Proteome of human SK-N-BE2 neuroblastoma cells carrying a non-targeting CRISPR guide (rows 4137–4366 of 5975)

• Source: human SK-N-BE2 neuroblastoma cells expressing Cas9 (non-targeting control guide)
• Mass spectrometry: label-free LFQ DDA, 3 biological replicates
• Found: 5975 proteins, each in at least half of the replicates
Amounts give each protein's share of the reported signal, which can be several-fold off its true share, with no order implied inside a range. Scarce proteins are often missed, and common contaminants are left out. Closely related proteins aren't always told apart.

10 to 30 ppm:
• ACAD11 (Acyl-CoA dehydrogenase family member 11)
• ACTR5 (Actin-related protein 5)
• ADD3 (Gamma-adducin)
• AKT1S1 (Proline-rich AKT1 substrate 1)
• AKT3 (RAC-gamma serine/threonine-protein kinase)
• ALDH4A1 (Delta-1-pyrroline-5-carboxylate dehydrogenase, mitochondrial)
• ALG9 (Alpha-1,2-mannosyltransferase ALG9)
• ANKRD40 (Ankyrin repeat domain-containing protein 40)
• ANTXR1 (Anthrax toxin receptor 1)
• APPL2 (DCC-interacting protein 13-beta)
• ARAP3 (Arf-GAP with Rho-GAP domain, ANK repeat and PH domain-containing protein 3)
• ARHGEF40 (Rho guanine nucleotide exchange factor 40)
• ARMC8 (Armadillo repeat-containing protein 8)
• ASAP2 (Arf-GAP with SH3 domain, ANK repeat and PH domain-containing protein 2)
• ASDURF (ASNSD1 upstream open reading frame protein)
• ATP11C (Phospholipid-transporting ATPase IG)
• ATPAF1 (ATP synthase mitochondrial F1 complex assembly factor 1)
• ATR (Serine/threonine-protein kinase ATR)
• BAZ2B (Bromodomain adjacent to zinc finger domain protein 2B)
• BCAR1 (Breast cancer anti-estrogen resistance protein 1)
• BRAP (BRCA1-associated protein)
• C17orf75 (Protein Njmu-R1)
• CACTIN (Splicing factor Cactin)
• CASC3 (Protein CASC3)
• CCDC51 (Mitochondrial potassium channel)
• CCDC9B (Coiled-coil domain-containing protein 9B)
• CCZ1B/CCZ1 (Vacuolar fusion protein CCZ1 homolog B)
• CDK13 (Cyclin-dependent kinase 13)
• CDS2 (Phosphatidate cytidylyltransferase 2)
• CEP131 (Centrosomal protein of 131 kDa)
• CEP78 (Centrosomal protein of 78 kDa)
• CHCHD1 (Small ribosomal subunit protein mS37)
• CHEK2 (Serine/threonine-protein kinase Chk2)
• CHMP6 (Charged multivesicular body protein 6)
• CKS2 (Cyclin-dependent kinases regulatory subunit 2)
• CLCN7 (H(+)/Cl(-) exchange transporter 7)
• CLP1 (Polyribonucleotide 5'-hydroxyl-kinase Clp1)
• CMC2 (COX assembly mitochondrial protein 2 homolog)
• CNTNAP1 (Contactin-associated protein 1)
• COMMD4 (COMM domain-containing protein 4)
• COQ3 (Ubiquinone biosynthesis O-methyltransferase, mitochondrial)
• COQ6 (Ubiquinone biosynthesis monooxygenase COQ6, mitochondrial)
• COQ7 (NADPH-dependent 3-demethoxyubiquinone 3-hydroxylase, mitochondrial)
• CUEDC2 (CUE domain-containing protein 2)
• DCAF1 (DDB1- and CUL4-associated factor 1)
• DCP1A (mRNA-decapping enzyme 1A)
• DDHD1 (Phospholipase DDHD1)
• DERL1 (Derlin-1)
• DNAJC17 (DnaJ homolog subfamily C member 17)
• DNASE2 (Deoxyribonuclease-2-alpha)
• DUS1L (tRNA-dihydrouridine(16/17) synthase [NAD(P)(+)]-like)
• ELOVL1 (Very long chain fatty acid elongase 1)
• ERLEC1 (Endoplasmic reticulum lectin 1)
• FAM162A (Protein FAM162A)
• FDX1 (Adrenodoxin, mitochondrial)
• FNBP1 (Formin-binding protein 1)
• FSTL1 (Follistatin-related protein 1)
• GALK1 (Galactokinase)
• GALNT14 (Polypeptide N-acetylgalactosaminyltransferase 14)
• GCC2 (GRIP and coiled-coil domain-containing protein 2)
• GCFC2 (Intron Large complex component GCFC2)
• GGPS1 (Geranylgeranyl pyrophosphate synthase)
• GMPPB (Mannose-1-phosphate guanylyltransferase catalytic subunit beta)
• GOLGA7 (Golgin subfamily A member 7)
• GPALPP1 (GPALPP motifs-containing protein 1)
• GPC6 (Glypican-6)
• GPD1L (Glycerol-3-phosphate dehydrogenase 1-like protein)
• GSTZ1 (Maleylacetoacetate isomerase)
• GTF2A1 (Transcription initiation factor IIA subunit 1)
• GTF2A2/ANKRD11 (Transcription initiation factor IIA subunit 2)
• GTF2H4 (General transcription factor IIH subunit 4)
• GTSE1 (G2 and S phase-expressed protein 1)
• GUSB (Beta-glucuronidase)
• HAUS5 (HAUS augmin-like complex subunit 5)
• HDAC4 (Histone deacetylase 4)
• HEBP1 (Heme-binding protein 1)
• HECW2 (E3 ubiquitin-protein ligase HECW2)
• HIRA (Protein HIRA)
• HMGXB4 (HMG domain-containing protein 4)
• IGBP1 (Immunoglobulin-binding protein 1)
• ISCA1 (Iron-sulfur cluster assembly 1 homolog, mitochondrial)
• ITM2B (Integral membrane protein 2B)
• ITSN1 (Intersectin-1)
• JAM3 (Junctional adhesion molecule C)
• KCTD3 (BTB/POZ domain-containing protein KCTD3)
• KIF13B (Kinesin-like protein KIF13B)
• KIF3A (Kinesin-like protein KIF3A)
• KIF3B (Kinesin-like protein KIF3B)
• KLHL7 (Kelch-like protein 7)
• LAGE3 (EKC/KEOPS complex subunit LAGE3)
• LIPA (Lysosomal acid lipase/cholesteryl ester hydrolase)
• LRRC20 (Leucine-rich repeat-containing protein 20)
• LSM5 (U6 snRNA-associated Sm-like protein LSm5)
• MAP2K3 (Dual specificity mitogen-activated protein kinase kinase 3)
• MARS2 (Methionine--tRNA ligase, mitochondrial)
• MED13 (Mediator of RNA polymerase II transcription subunit 13)
• MED18 (Mediator of RNA polymerase II transcription subunit 18)
• MED19 (Mediator of RNA polymerase II transcription subunit 19)
• MED25 (Mediator of RNA polymerase II transcription subunit 25)
• MED9 (Mediator of RNA polymerase II transcription subunit 9)
• MELK (Maternal embryonic leucine zipper kinase)
• MEN1 (Menin)
• MICAL1 ([F-actin]-monooxygenase MICAL1)
• MICOS13 (MICOS complex subunit MIC13)
• MMP2 (72 kDa type IV collagenase)
• MOCS3 (Adenylyltransferase and sulfurtransferase MOCS3)
• MORC3 (MORC family CW-type zinc finger protein 3)
• MRPL52 (Large ribosomal subunit protein mL52)
• MRPS21 (Small ribosomal subunit protein bS21m)
• MTMR2 (Phosphatidylinositol-3,5-bisphosphate 3-phosphatase MTMR2)
• MYO18A (Unconventional myosin-XVIIIa)
• N4BP1 (NEDD4-binding protein 1)
• NAPG (Gamma-soluble NSF attachment protein)
• NCK1 (SH2/SH3 adapter protein NCK1)
• NDFIP1 (NEDD4 family-interacting protein 1)
• NDUFB1 (NADH dehydrogenase [ubiquinone] 1 beta subcomplex subunit 1)
• NDUFV3 (NADH dehydrogenase [ubiquinone] flavoprotein 3, mitochondrial)
• NEFH (Neurofilament heavy polypeptide)
• NEO1 (Neogenin)
• NFKBIB (NF-kappa-B inhibitor beta)
• NKTR (NK-tumor recognition protein)
• NOL12 (Nucleolar protein 12)
• NRF1 (Nuclear respiratory factor 1)
• NSMCE4A (Non-structural maintenance of chromosomes element 4 homolog A)
• NXT1 (NTF2-related export protein 1)
• OAS3 (2'-5'-oligoadenylate synthase 3)
• OSGEPL1 (tRNA N6-adenosine threonylcarbamoyltransferase, mitochondrial)
• OTUD4 (OTU domain-containing protein 4)
• OTUD6B (Deubiquitinase OTUD6B)
• OTULIN (Ubiquitin thioesterase otulin)
• PAK1 (Serine/threonine-protein kinase PAK 1)
• PCBD1 (Pterin-4-alpha-carbinolamine dehydratase)
• PDE6D (Retinal rod rhodopsin-sensitive cGMP 3',5'-cyclic phosphodiesterase subunit delta)
• PDZD11 (PDZ domain-containing protein 11)
• PHACTR4 (Phosphatase and actin regulator 4)
• PHF20L1 (PHD finger protein 20-like protein 1)
• PIAS4 (E3 SUMO-protein ligase PIAS4)
• PIP4P1 (Type 1 phosphatidylinositol 4,5-bisphosphate 4-phosphatase)
• PNMA1 (Paraneoplastic antigen Ma1)
• POLR3F (DNA-directed RNA polymerase III subunit RPC6)
• PPP4R3B (Serine/threonine-protein phosphatase 4 regulatory subunit 3B)
• PRDM2 (PR domain zinc finger protein 2)
• PRKAB1 (5'-AMP-activated protein kinase subunit beta-1)
• PRKAR2B (cAMP-dependent protein kinase type II-beta regulatory subunit)
• PRKD3 (Serine/threonine-protein kinase D3)
• PROX1 (Prospero homeobox protein 1)
• PRR12 (Proline-rich protein 12)
• PRRX2/PRRX1 (Paired mesoderm homeobox protein 2)
• PYGO2 (Pygopus homolog 2)
• RAB11FIP1 (Rab11 family-interacting protein 1)
• RABEP2 (Rab GTPase-binding effector protein 2)
• RABEPK (Rab9 effector protein with kelch motifs)
• RALBP1 (RalA-binding protein 1)
• RANBP10 (Ran-binding protein 10)
• RAP1A (Ras-related protein Rap-1A)
• RFX5 (DNA-binding protein RFX5)
• RINT1 (RAD50-interacting protein 1)
• RIPK1 (Receptor-interacting serine/threonine-protein kinase 1)
• RNASEH2C (Ribonuclease H2 subunit C)
• RWDD1 (RWD domain-containing protein 1)
• RXRB (Retinoic acid receptor RXR-beta)
• SELENOF (Selenoprotein F)
• SENP1 (Sentrin-specific protease 1)
• SERPINB1 (Leukocyte elastase inhibitor)
• SETD3 (Actin-histidine N-methyltransferase)
• SHMT1 (Serine hydroxymethyltransferase, cytosolic)
• SLBP (Histone RNA hairpin-binding protein)
• SLC35F6 (Solute carrier family 35 member F6)
• SMAD9 (Mothers against decapentaplegic homolog 9)
• SMAP1 (Stromal membrane-associated protein 1)
• SMG7 (Nonsense-mediated mRNA decay factor SMG7)
• SMG9 (Nonsense-mediated mRNA decay factor SMG9)
• SNCA (Alpha-synuclein)
• SNF8 (Vacuolar-sorting protein SNF8)
• SRSF4 (Serine/arginine-rich splicing factor 4)
• STAMBPL1 (AMSH-like protease)
• STEEP1 (STING ER exit protein)
• STK10 (Serine/threonine-protein kinase 10)
• STK26 (Serine/threonine-protein kinase 26)
• STK38 (Serine/threonine-protein kinase 38)
• STK4 (Serine/threonine-protein kinase 4)
• STX10 (Syntaxin-10)
• STX16 (Syntaxin-16)
• STX5 (Syntaxin-5)
• STXBP4 (Syntaxin-binding protein 4)
• SYT11 (Synaptotagmin-11)
• TAF1C (TATA box-binding protein-associated factor RNA polymerase I subunit C)
• TBC1D24 (TBC1 domain family member 24)
• TDRD3 (Tudor domain-containing protein 3)
• TENT4B (Terminal nucleotidyltransferase 4B)
• THSD7A (Thrombospondin type-1 domain-containing protein 7A)
• TLE4 (Transducin-like enhancer protein 4)
• TLE5 (TLE family member 5)
• TMEM256 (Transmembrane protein 256)
• TOM1L1 (TOM1-like protein 1)
• TOMM7 (Mitochondrial import receptor subunit TOM7 homolog)
• TRAF2 (TNF receptor-associated factor 2)
• TRAPPC2L (Trafficking protein particle complex subunit 2-like protein)
• TRAPPC6B (Trafficking protein particle complex subunit 6B)
• TSC22D4 (TSC22 domain family protein 4)
• TSPAN6 (Tetraspanin-6)
• TSR2 (Pre-rRNA-processing protein TSR2 homolog)
• TTL (Tubulin--tyrosine ligase)
• TXNDC15 (Thioredoxin domain-containing protein 15)
• UBAC2 (Ubiquitin-associated domain-containing protein 2)
• UBL7 (Ubiquitin-like protein 7)
• UBXN6 (UBX domain-containing protein 6)
• UHRF2 (E3 ubiquitin-protein ligase UHRF2)
• UQCC1 (Ubiquinol-cytochrome c reductase complex assembly factor 1)
• USP16 (Ubiquitin carboxyl-terminal hydrolase 16)
• VAMP4 (Vesicle-associated membrane protein 4)
• VMA12 (Vacuolar ATPase assembly protein VMA12)
• VPS35L (VPS35 endosomal protein-sorting factor-like)
• VPS52 (Vacuolar protein sorting-associated protein 52 homolog)
• VPS53 (Vacuolar protein sorting-associated protein 53 homolog)
• WDR47 (WD repeat-containing protein 47)
• WDR81 (WD repeat-containing protein 81)
• WFS1 (Wolframin)
• WWC2 (Protein WWC2)
• YAP1 (Transcriptional coactivator YAP1)
• YIPF5 (Protein YIPF5)
• ZBTB10 (Zinc finger and BTB domain-containing protein 10)
• ZBTB11 (Zinc finger and BTB domain-containing protein 11)
• ZC3H7A (Zinc finger CCCH domain-containing protein 7A)
• ZC3H8 (Zinc finger CCCH domain-containing protein 8)
• ZFPL1 (Zinc finger protein-like 1)
• ZNF195 (Zinc finger protein 195)
• ZNF280D (Zinc finger protein 280D)
• ZNF618 (Zinc finger protein 618)
• ZNF768 (Zinc finger protein 768)